# patA, Putrescine aminotransferase in Escherichia coli

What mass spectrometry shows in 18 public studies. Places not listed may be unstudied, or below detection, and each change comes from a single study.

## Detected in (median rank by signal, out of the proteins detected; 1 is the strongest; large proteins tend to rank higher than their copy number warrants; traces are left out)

  cultured cells | #980 of 2100 (14 studies, middle half 850 to 1100)
  biofilm | #1300 of 2100 (2 studies, 1200 to 1400)

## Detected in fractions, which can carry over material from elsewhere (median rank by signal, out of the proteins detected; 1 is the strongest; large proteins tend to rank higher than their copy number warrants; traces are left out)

  cultured cells, protein aggregates | #490 of 2400 (1 study)

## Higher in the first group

  editing-deficient IleRS vs wild-type IleRS, both with clpB deletion and valine added — Escherichia coli K-12 cells — 1.7× (n=4)
  valine added vs no addition, editing-deficient IleRS with clpB deletion — Escherichia coli K-12 cells — 1.6× (n=4)
  valine added vs no addition, editing-deficient IleRS — Escherichia coli K-12 cells — 1.6× (n=4)
  aerobic vs anaerobic growth, wild type — Escherichia coli K-12 MG1655 cells grown in MOPS glucose minimal medium — 68× (n=3)
  exponential phase vs lag phase — Escherichia coli K-12 DH5α cells grown in M9LB medium — 2.6× (n=3)
  sdsR deletion vs wild type — Escherichia coli K-12 MG1655 cells grown in Gutnick minimal medium and nitrogen-starved for 24 h — 1.3× (n=3)
  hfq deletion vs wild type — Escherichia coli K-12 MG1655 cells grown in Gutnick minimal medium and nitrogen-starved for 24 h — 2× (n=3)
  evolved K4Me2 vs K4e parental strain, during mevalonate production — engineered formatotrophic Escherichia coli K4 strains carrying the mevalonate pathway plasmid — 3.7× (n=4)
  argR deletion vs wild type, both in glucose plus casamino acids — Escherichia coli BW25113 cells grown in M9 minimal medium — 2.6× (n=3)

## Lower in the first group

  TMN vs water control — biofilms of Escherichia coli strain Ec723 — 3.6× (n=4)
  TMN vs water control — biofilms of Escherichia coli variant TMN_2 derived from strain Ec723 — 2.6× (n=4)
  early stationary phase vs exponential phase — Escherichia coli K-12 DH5α cells grown in M9LB medium — 3.2× (n=3)
  K4M* strain vs K4e parental strain — engineered formatotrophic Escherichia coli K4 strains — quantified only in K4e parent (n=3)
  glucose plus casamino acids vs glucose only, wild type — Escherichia coli BW25113 cells grown in M9 minimal medium — 2.7× (n=3)
  tolC ybjP double deletion vs wild type, exponential phase — Escherichia coli BW25113 cells grown in Mueller Hinton broth, exponential phase — 4.3× (n=3)
  tolC ybjP double deletion vs wild type, stationary phase — Escherichia coli BW25113 cells grown in Mueller Hinton broth, stationary phase — 7× (n=3)